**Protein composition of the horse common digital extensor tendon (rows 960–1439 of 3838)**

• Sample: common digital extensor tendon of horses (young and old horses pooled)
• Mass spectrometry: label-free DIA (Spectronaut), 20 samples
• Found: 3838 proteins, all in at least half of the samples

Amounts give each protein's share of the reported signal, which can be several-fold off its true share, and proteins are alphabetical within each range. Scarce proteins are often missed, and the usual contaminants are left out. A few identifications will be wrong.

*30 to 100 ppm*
• A0A3Q2H7D5, Nudix hydrolase domain-containing protein
• A0A3Q2I2H1, Ig-like domain-containing protein
• A0A3Q2L5E0, Keratin, type I cytoskeletal 19
• A0A5F5PTR6, Ig-like domain-containing protein
• A0A9L0R3Z9, ATP synthase-coupling factor 6, mitochondrial
• A0A9L0RWE3, Copper transport protein ATOX1
• A0A9L0T8X5, Small ribosomal subunit protein uS14
• AARS1, Alanine--tRNA ligase
• AARSD1, Alanyl-tRNA synthetase domain containing 1
• ABI1, Abl interactor 1
• ABLIM1, Actin binding LIM protein 1
• ABR, Active breakpoint cluster region-related protein
• ACADVL, Very long-chain specific acyl-CoA dehydrogenase, mitochondrial
• ACAN, Aggrecan
• ACOT6, Acyl-CoA thioesterase 6
• ACSL1, Long-chain-fatty-acid--CoA ligase
• ACTL6A, Actin like 6A
• ACTR1B, Actin related protein 1B
• ACY1, N-acyl-aliphatic-L-amino acid amidohydrolase
• ACYP2, Acylphosphatase-2
• ADA, Adenosine deaminase
• ADAMTSL4, ADAMTS like 4
• AGA, Aspartylglucosaminidase
• AGK, Acylglycerol kinase, mitochondrial
• AHCYL1, Adenosylhomocysteinase like 1
• AHSA1, Activator of HSP90 ATPase activity 1
• AKR7L, Aldo-keto reductase family 7 like (gene/pseudogene)
• ALDH1L1, 10-formyltetrahydrofolate dehydrogenase
• ALDH3A2, Aldehyde dehydrogenase
• ALDOC, Fructose-bisphosphate aldolase
• AMPD2, AMP deaminase
• ANTXR2, Anthrax toxin receptor
• AP2S1, AP complex subunit sigma
• APOE, Apolipoprotein E
• APOO, MICOS complex subunit
• APPL1, Adaptor protein, phosphotyrosine interacting with PH domain and leucine zipper 1
• ARB2A, Family with sequence similarity 172 member A
• ARHGEF6, Rac/Cdc42 guanine nucleotide exchange factor 6
• ARL1, ADP-ribosylation factor-like protein 1
• ARL2, ADP-ribosylation factor-like protein 2
• ARL3, ADP-ribosylation factor-like protein 3
• ARL8B, ADP-ribosylation factor-like protein 8B
• ARPC1A, Actin related protein 2/3 complex subunit 1A
• ARPC5, Actin-related protein 2/3 complex subunit 5
• ARSA, Arylsulfatase A
• ASL, Argininosuccinate lyase
• ATL3, Atlastin GTPase 3
• ATP1B1, Sodium/potassium-transporting ATPase subunit beta
• ATP2A1, Calcium-transporting ATPase
• ATP2A2, Calcium-transporting ATPase
• ATP2A3, Calcium-transporting ATPase
• ATP2B4, Calcium-transporting ATPase
• ATP5PB, ATP synthase subunit b
• ATP6V1B2, Vacuolar proton pump subunit B
• ATP6V1E1, V-type proton ATPase subunit E 1
• BAG6, Large proline-rich protein BAG6
• BIN1, Bridging integrator 1
• BLMH, Bleomycin hydrolase
• BLVRA, Biliverdin reductase A
• BPHL, Biphenyl hydrolase like
• BUB3, Mitotic checkpoint protein BUB3
• BZW1, Basic leucine zipper and W2 domains 1
• C1QBP, Complement component 1 Q subcomponent-binding protein, mitochondrial
• C8B, Complement component C8 beta chain
• CA5B, Carbonic anhydrase
• CCAR2, Cell cycle and apoptosis regulator 2
• CCN2, CCN family member 2
• CCT5, T-complex protein 1 subunit epsilon
• CCT7, T-complex protein 1 subunit eta
• CD151, CD151 molecule
• CD163, CD163 molecule
• CD248, CD248 molecule
• CD47, Leukocyte surface antigen CD47
• CD55, Sushi domain-containing protein
• CD58, Ig-like domain-containing protein
• CD93, CD93 molecule
• CD99, CD99 molecule (Xg blood group)
• CHAD, Chondroadherin
• CHCHD3, Coiled-coil-helix-coiled-coil-helix domain containing 3
• CHMP1B, Charged multivesicular body protein 1B
• CKB, Creatine kinase B-type
• CLEC11A, C-type lectin domain containing 11A
• CLTA, Clathrin light chain
• CMBL, Carboxymethylenebutenolidase homolog
• COL21A1, Collagen type XXI alpha 1 chain
• COL5A2, Collagen type V alpha 2 chain
• COPA, Coatomer subunit alpha
• COPE, Coatomer subunit epsilon
• COPG1, Coatomer subunit gamma
• COPS8, COP9 signalosome complex subunit 8
• COPZ1, Coatomer subunit zeta
• COX5A, Cytochrome c oxidase subunit 5A, mitochondrial
• COX5B, Cytochrome c oxidase subunit 5B, mitochondrial
• CPB2, Carboxypeptidase B2
• CPVL, Carboxypeptidase vitellogenic like
• CRABP2, Cellular retinoic acid-binding protein 2
• CRYL1, Crystallin lambda 1
• CSAD, Cysteine sulfinic acid decarboxylase
• CSF1R, receptor protein-tyrosine kinase
• CSPG4, Chondroitin sulfate proteoglycan 4
• CSRP2, Cysteine and glycine rich protein 2
• CTBP1, C-terminal binding protein 1
• CTH, Cystathionine gamma-lyase
• CTNNA1, Catenin alpha 1
• CTPS2, CTP synthase
• CTSS, Cathepsin S
• CTSV, Cathepsin V
• CYB5A, Cytochrome b5
• CYB5B, Cytochrome b5 type B
• CYC1, Cytochrome c1, heme protein, mitochondrial
• CYRIB, CYFIP related Rac1 interactor B
• CZIB, CXXC motif containing zinc binding protein
• DAG1, Dystroglycan 1
• DARS1, Aspartate--tRNA ligase, cytoplasmic
• DCLK1, non-specific serine/threonine protein kinase
• DCTN1, Dynactin subunit 1
• DCTN2, Dynactin subunit 2
• DCTN3, Dynactin subunit 3
• DCTN4, Dynactin subunit 4
• DDB1, DNA damage-binding protein 1
• DDX1, ATP-dependent RNA helicase
• DDX6, RNA helicase
• DECR1, 2,4-dienoyl-CoA reductase 1
• DEK, DEK proto-onco
• DHDH, Dihydrodiol dehydrogenase
• DNAJB1, DnaJ heat shock protein family (Hsp40) member B1
• DPM1, Dolichol-phosphate mannosyltransferase subunit 1
• DPP3, Dipeptidyl peptidase 3
• DR1, Protein Dr1
• DYNC1H1, Dynein cytoplasmic 1 heavy chain 1
• DYNLT3, Dynein light chain Tctex-type 3
• ECH1, Enoyl-CoA hydratase 1
• ECHDC1, Ethylmalonyl-CoA decarboxylase
• EEA1, Early endosome antigen 1
• EHD1, EH domain containing 1
• EIF1AX, Eukaryotic translation initiation factor 4C
• EIF2S3B, protein-synthesizing GTPase
• EIF3A, Eukaryotic translation initiation factor 3 subunit A
• EIF3B, Eukaryotic translation initiation factor 3 subunit B
• EIF3I, Eukaryotic translation initiation factor 3 subunit I
• EIF3K, Eukaryotic translation initiation factor 3 subunit K
• EIF4B, Eukaryotic translation initiation factor 4B
• EIF4E, Eukaryotic translation initiation factor 4E
• EIF6, Eukaryotic translation initiation factor 6
• ENO3, Beta-enolase
• ENOPH1, Enolase-phosphatase E1
• ENTPD2, Ectonucleoside triphosphate diphosphohydrolase 2
• EPB41L3, Erythrocyte membrane protein band 4.1 like 3
• ERGIC1, Endoplasmic reticulum-Golgi intermediate compartment protein
• ERH, Enhancer of rudimentary homolog
• ETFB, Electron transfer flavoprotein subunit beta
• EWSR1, EWS RNA binding protein 1
• EZR, Ezrin
• F12, Coagulation factor XII
• FABP5, Fatty acid-binding protein 5
• FAM114A1, Family with sequence similarity 114 member A1
• FARSB, Phenylalanine--tRNA ligase beta subunit
• FAU, FAU ubiquitin like and ribosomal protein S30 fusion
• FHL3, Four and a half LIM domains 3
• FKBP11, peptidylprolyl isomerase
• FKBP3, peptidylprolyl isomerase
• FKBP7, peptidylprolyl isomerase
• FKBP9, peptidylprolyl isomerase
• FLOT1, Flotillin
• FLOT2, Flotillin
• FN3KRP, protein-ribulosamine 3-kinase
• FNDC1, Fibronectin type III domain containing 1
• FTL, Ferritin light chain
• FUCA1, Alpha-L-fucosidase
• FUNDC2, FUN14 domain-containing protein 2
• G3BP1, G3BP stress granule assembly factor 1
• GANAB, Glucosidase II alpha subunit
• GCDH, Glutaryl-CoA dehydrogenase, mitochondrial
• GCSH, Glycine cleavage system H protein
• GET3, Guided entry of tail-anchored proteins factor 3, ATPase
• GLB1, Beta-galactosidase
• GLRX3, Glutaredoxin 3
• GNPDA1, Glucosamine-6-phosphate isomerase
• GNS, N-acetylglucosamine-6-sulfatase
• GORASP2, Golgi reassembly stacking protein 2
• GPC1, Glypican-1
• GPNMB, Glycoprotein nmb
• GPX4, Glutathione peroxidase
• GRB2, Growth factor receptor bound protein 2
• GRIPAP1, GRIP1 associated protein 1
• GSS, Glutathione synthetase
• HABP2, Hyaluronan binding protein 2
• HARS1, Histidine--tRNA ligase, cytoplasmic
• HEBP2, Heme binding protein 2
• HEXB, Beta-hexosaminidase
• HGS, Hepatocyte growth factor-regulated tyrosine kinase substrate
• HIBADH, 3-hydroxyisobutyrate dehydrogenase
• HINT1, Adenosine 5'-monophosphoramidase HINT1
• HMGN2, Non-histone chromosomal protein HMG-17
• HNRNPF, Heteroous nuclear ribonucleoprotein F
• HNRNPH2, Heteroous nuclear ribonucleoprotein H2
• HNRNPL, Heteroous nuclear ribonucleoprotein L
• HSPA4, Heat shock 70 kDa protein 4
• IGFBP7, Insulin like growth factor binding protein 7
• ILK, Integrin-linked protein kinase
• IMMT, MICOS complex subunit MIC60
• ISOC1, Isochorismatase domain-containing protein 1
• IST1, IST1 homolog
• ISYNA1, Inositol-3-phosphate synthase 1
• ITGA3, Integrin subunit alpha 3
• ITPA, Inosine triphosphate pyrophosphatase
• KANK2, KN motif and ankyrin repeat domain-containing protein 2
• KARS1, Lysine--tRNA ligase
• KIF5B, Kinesin-like protein
• LAMA3, Laminin subunit alpha 3
• LAMB1, Laminin subunit beta 1
• LAMB4, Laminin subunit beta 4
• LANCL1, Glutathione S-transferase LANCL1
• LGALSL, Galectin
• LIMA1, LIM domain and actin binding 1
• LIN7C, Protein lin-7 homolog C
• LMAN1, Lectin, mannose binding 1
• LMAN2, Lectin, mannose binding 2
• LMNB1, Lamin B1
• LNPEP, Leucyl and cystinyl aminopeptidase
• LOC100034005, Large ribosomal subunit protein uL22
• LOC100050355, Ubiquitin carboxyl-terminal hydrolase
• LOC100056556, Lipocalin/cytosolic fatty-acid binding domain-containing protein
• LOC100057176, Sushi domain-containing protein
• LOC100060547, Microtubule associated protein 1 light chain 3 beta
• LOC100060815, Sushi domain-containing protein
• LOC100065392, S-methyl-5'-thioadenosine phosphorylase
• LOC100065786, Small ribosomal subunit protein eS17
• LOC100067491, Solute carrier family 23 member 2
• LOC100072612, Purine nucleoside phosphorylase
• LOC102148009, Sulfotransferase
• LOC102150542, Secretoglobin family 1A member 1
• LOC106781327, Lipocalin/cytosolic fatty-acid binding domain-containing protein
• LOC111767785, NADH dehydrogenase [ubiquinone] 1 alpha subcomplex subunit 2
• LOC111772161, Eukaryotic translation initiation factor 2 subunit 2
• LOC111772162, RRM domain-containing protein
• LOC111772300, Acidic leucine-rich nuclear phosphoprotein 32 family member
• LRRC57, Leucine rich repeat containing 57
• LTA4H, Leukotriene A(4) hydrolase
• LTBP4, Latent transforming growth factor beta binding protein 4
• LYZ, lysozyme
• MACROH2A1, MacroH2A.1 histone
• MAMDC4, MAM domain containing 4
• MANF, Mesencephalic astrocyte derived neurotrophic factor
• MAP1B, Microtubule associated protein 1B
• MAPK14, Mitogen-activated protein kinase 14
• MAPK3, Mitogen-activated protein kinase
• MAPRE3, Microtubule associated protein RP/EB family member 3
• MAT2A, S-adenosylmethionine synthase
• MATN2, Matrilin 2
• MATN4, Matrilin 4
• MCM2, DNA replication licensing factor MCM2
• MFRP, Membrane frizzled-related protein
• MLEC, Malectin
• MLH3, MutL homolog 3
• MMP14, Matrix metallopeptidase 14
• MMP2, 72 kDa type IV collagenase
• MMRN1, Multimerin 1
• MMRN2, Multimerin 2
• MNDA, Myeloid cell nuclear differentiation antigen
• MPST, Sulfurtransferase
• MRC1, Mannose receptor C-type 1
• MRC2, Mannose receptor C type 2
• MRGPRF, MAS related GPR family member F
• MRPL12, Mitochondrial ribosomal protein L12
• MT-CO1, Cytochrome c oxidase subunit 1
• MTAP, S-methyl-5'-thioadenosine phosphorylase
• MTPN, Myotrophin
• MYO1A, Unconventional myosin-Ia
• NACA, NAC-A/B domain-containing protein
• NAGA, Alpha-galactosidase
• NAP1L4, Nucleosome assembly protein 1 like 4
• NARS1, Asparagine--tRNA ligase, cytoplasmic
• NCSTN, Nicastrin
• NDUFA9, NADH dehydrogenase [ubiquinone] 1 alpha subcomplex subunit 9, mitochondrial
• NDUFB10, NADH dehydrogenase [ubiquinone] 1 beta subcomplex subunit 10
• NDUFS2, NADH dehydrogenase [ubiquinone] iron-sulfur protein 2, mitochondrial
• NDUFS3, NADH dehydrogenase [ubiquinone] iron-sulfur protein 3, mitochondrial
• NDUFV1, NADH dehydrogenase [ubiquinone] flavoprotein 1, mitochondrial
• NDUFV2, NADH dehydrogenase [ubiquinone] flavoprotein 2, mitochondrial
• NES, Nestin
• NHLRC2, NHL repeat containing 2
• NIBAN2, Niban apoptosis regulator 2
• NME3, Nucleoside diphosphate kinase
• NONO, Non-POU domain containing octamer binding
• NPC2, NPC intracellular cholesterol transporter 2
• NRAS, small monomeric GTPase
• NSF, Vesicle-fusing ATPase
• NUCKS1, Nuclear casein kinase and cyclin dependent kinase substrate 1
• NUDC, Nuclear migration protein nudC
• NUDT4, diphosphoinositol-polyphosphate diphosphatase
• NUDT9, Nudix hydrolase 9
• NUP155, Nucleoporin 155
• NUP93, Nuclear pore complex protein Nup93
• OMD, Osteomodulin
• OXCT1, 3-oxoacid CoA-transferase
• P02801, Metallothionein-1B
• PACSIN3, Protein kinase C and casein kinase substrate in neurons 3
• PALM2AKAP2, PALM2 and AKAP2 fusion
• PAPLN, Papilin, proteoglycan like sulfated glycoprotein
• PARP1, Poly [ADP-ribose] polymerase
• PBXIP1, PBX homeobox interacting protein 1
• PCBD1, Pterin-4-alpha-carbinolamine dehydratase
• PCDH1, Protocadherin 1
• PDCD10, Programmed cell death 10
• PDCD6, Programmed cell death 6
• PDCD6IP, Programmed cell death 6 interacting protein
• PDGFRB, Platelet-derived growth factor receptor beta
• PDGFRL, Platelet-derived growth factor receptor-like protein
• PDLIM3, PDZ and LIM domain protein 3
• PDLIM4, PDZ and LIM domain 4
• PDP1, [Pyruvate dehydrogenase [acetyl-transferring]]-phosphatase 1, mitochondrial
• PDXK, Pyridoxal kinase
• PECAM1, Platelet and endothelial cell adhesion molecule 1
• PFDN1, Prefoldin subunit 1
• PFKL, ATP-dependent 6-phosphofructokinase
• PFKM, ATP-dependent 6-phosphofructokinase
• PFKP, ATP-dependent 6-phosphofructokinase
• PFN2, Profilin
• PGM5, Phosphoglucomutase 5
• PGP, Glycerol-3-phosphate phosphatase
• PITHD1, PITH domain containing 1
• PITPNB, Phosphatidylinositol transfer protein beta isoform
• PLCD1, Phosphoinositide phospholipase C
• PLD3, 5'-3' exonuclease PLD3
• PLPP3, Phospholipid phosphatase 3
• PLTP, Phospholipid transfer protein
• PLXNB2, Plexin B2
• PPA2, inorganic diphosphatase
• PPIL1, Peptidyl-prolyl cis-trans isomerase
• PPM1F, Protein phosphatase, Mg2+/Mn2+ dependent 1F
• PPP1CB, Serine/threonine-protein phosphatase
• PPP1R12A, Protein phosphatase 1 regulatory subunit
• PPP1R12B, Protein phosphatase 1 regulatory subunit 12B
• PPP2R2A, Serine/threonine-protein phosphatase 2A 55 kDa regulatory subunit B
• PPP3CA, Serine/threonine-protein phosphatase
• PPP3CB, Serine/threonine-protein phosphatase
• PPT1, Palmitoyl-protein thioesterase 1
• PRG4, SMB domain-containing protein
• PRKAA1, Acetyl-CoA carboxylase kinase
• PRMT1, type I protein arginine methyltransferase
• PRXL2A, Peroxiredoxin-like 2A
• PSMA3, Proteasome subunit alpha type
• PSMA4, Proteasome subunit alpha type
• PSMB2, Proteasome subunit beta
• PSMD13, 26S proteasome non-ATPase regulatory subunit 13
• PSMD3, Proteasome 26S subunit, non-ATPase 3
• PSMD7, Proteasome 26S subunit, non-ATPase 7
• PSMD8, 26S proteasome non-ATPase regulatory subunit 8
• PSME2, Proteasome activator complex subunit 2
• PTER, Phosphotriesterase-related protein
• PTGES, Prostaglandin E synthase
• PTGR1, Prostaglandin reductase 1
• PTX3, Pentraxin 3
• PUF60, Poly(U)-binding-splicing factor PUF60
• PURA, Purine rich element binding protein A
• PYGL, Alpha-1,4 glucan phosphorylase
• QDPR, Quinoid dihydropteridine reductase
• QKI, KH domain-containing RNA-binding protein QKI
• RAB10, Ras-related protein Rab-10
• RAB5B, RAB5B, member RAS onco family
• RAB6A, RAB6A, member RAS onco family
• RAD23B, UV excision repair protein RAD23
• RALB, Ras-related protein Ral-B
• RAP2C, Ras-related protein Rap-2
• RBM8A, RNA binding motif protein 8A
• RCN1, Reticulocalbin 1
• RCN2, Reticulocalbin 2
• RHEB, Beta/gamma crystallin 'Greek key' domain-containing protein
• RNH1, Ribonuclease/angiogenin inhibitor 1
• ROCK2, Rho-associated protein kinase 2
• RPL18, Ribosomal protein L18
• RPL18A, Ribosomal protein L18a
• RPL23, Large ribosomal subunit protein uL14
• RPL3, Large ribosomal subunit protein uL3
• RPL36, 60S ribosomal protein L36
• RPL38, Large ribosomal subunit protein eL38
• RPL4, Large ribosomal subunit protein uL4
• RPL5, Large ribosomal subunit protein uL18
• RPL6, 60S ribosomal protein L6
• RPL7A, 60S ribosomal protein L7a
• RPL8, Large ribosomal subunit protein uL2
• RPLP2, Large ribosomal subunit protein P2
• RPS11, Ribosomal protein S11
• RPS15A, 40S ribosomal protein S15a
• RPS2, Small ribosomal subunit protein uS5
• RPS23, Small ribosomal subunit protein uS12
• RPS26, 40S ribosomal protein S26
• RPS27L, 40S ribosomal protein S27
• RRBP1, Ribosome binding protein 1
• RTCB, RNA-splicing ligase RtcB homolog
• SAFB2, Scaffold attachment factor B2
• SAR1B, GTP-binding protein SAR1b
• SBDS, Ribosome maturation protein SBDS
• SCCPDH, Saccharopine dehydrogenase-like oxidoreductase
• SCP2, Sterol carrier protein 2
• SCRN1, Secernin 1
• SEC11A, Signal peptidase complex catalytic subunit SEC11
• SEC13, Protein SEC13 homolog
• SEC22B, SEC22 homolog B, vesicle trafficking protein
• SEC61A1, Protein transport protein Sec61 subunit alpha isoform 1
• SEC61B, Protein transport protein Sec61 subunit beta
• SELENOH, Selenoprotein H
• SEPHS1, Selenide, water dikinase 1
• SEPTIN8, Septin-8
• SERPINA6, Corticosteroid-binding globulin
• SERPINB1, Leukocyte elastase inhibitor
• SERPINB6, Serpin B6
• SERPINB8, Serpin family B member 8
• SF3B1, Splicing factor 3b subunit 1
• SF3B2, Splicing factor 3b subunit 2
• SF3B3, Splicing factor 3B subunit 3
• SFPQ, Splicing factor proline and glutamine rich
• SFRP4, Secreted frizzled related protein 4
• SH3BGRL3, SH3 domain-binding glutamic acid-rich-like protein 3
• SKP1, S-phase kinase-associated protein 1
• SLC1A4, Amino acid transporter
• SLC25A12, Solute carrier family 25 member 12
• SLC29A1, Solute carrier family 29 member 1
• SLC49A3, ATP synthase subunit e, mitochondrial
• SNRNP40, Small nuclear ribonucleoprotein U5 subunit 40
• SNRPD2, Small nuclear ribonucleoprotein Sm D2
• SNTB2, Syntrophin beta 2
• SORBS1, Sorbin and SH3 domain containing 1
• SORD, Sorbitol dehydrogenase
• SPCS2, Signal peptidase complex subunit 2
• SPRYD4, SPRY domain containing 4
• SRPRB, Signal recognition particle receptor subunit beta
• SRPX, Sushi repeat containing protein X-linked
• SRPX2, Sushi repeat-containing protein SRPX2
• SSRP1, FACT complex subunit SSRP1
• STAT3, Signal transducer and activator of transcription
• STIP1, Stress-induced-phosphoprotein 1
• SUCLA2, Succinate--CoA ligase
• SUPT16H, FACT complex subunit
• SUPT5H, Transcription elongation factor SPT5
• SYNCRIP, Synaptotagmin binding cytoplasmic RNA interacting protein
• SYNE3, Spectrin repeat containing nuclear envelope family member 3
• SYNPO2, Synaptopodin 2
• TAPBP, Tapasin
• TARS1, threonine--tRNA ligase
• THRAP3, Thyroid hormone receptor associated protein 3
• THUMPD1, THUMP domain containing 1
• THYN1, Thymocyte nuclear protein 1
• TJP1, Tight junction protein 1
• TM4SF1, Transmembrane 4 L six family member 1
• TMED10, Transmembrane emp24 domain-containing protein 10
• TMED5, Transmembrane emp24 domain-containing protein 5
• TMX3, Thioredoxin related transmembrane protein 3
• TNKS1BP1, Tankyrase 1 binding protein 1
• TPMT, Thiopurine S-methyltransferase
• TPT1, Translationally-controlled tumor protein
• TRA2B, Transformer 2 beta homolog
• TRAF2, TNF receptor associated factor 2
• TRAPPC3, Trafficking protein particle complex subunit
• TRIP10, Thyroid hormone receptor interactor 10
• TTC38, Tetratricopeptide repeat protein 38
• TTLL12, Tubulin tyrosine ligase like 12
• TWF1, Twinfilin-1
• TXNRD1, thioredoxin-disulfide reductase
• UBE2I, Ubiquitin conjugating enzyme E2 I
• UBE2K, Ubiquitin conjugating enzyme E2 K
• UBE2M, Ubiquitin conjugating enzyme E2 M
• UBQLN1, Ubiquilin 1
• UFD1, Ubiquitin recognition factor in ER associated degradation 1
• UFL1, E3 UFM1-protein ligase 1
• UGGT1, UDP-glucose glycoprotein glucosyltransferase 1
• UQCRFS1, Cytochrome b-c1 complex subunit Rieske, mitochondrial
• UROD, Uroporphyrinogen decarboxylase
• USP14, Ubiquitin carboxyl-terminal hydrolase
• USP5, Ubiquitin carboxyl-terminal hydrolase
• VCAM1, Vascular cell adhesion molecule 1
• VPS25, Vacuolar protein sorting 25 homolog
• VWF, von Willebrand factor
• WBP2, WW domain binding protein 2
• WDR77, Methylosome protein WDR77
• XPNPEP1, X-prolyl aminopeptidase 1
• YARS1, Tyrosine--tRNA ligase
• YBX1, Y-box-binding protein 1
• ZNF207, Zinc finger protein 207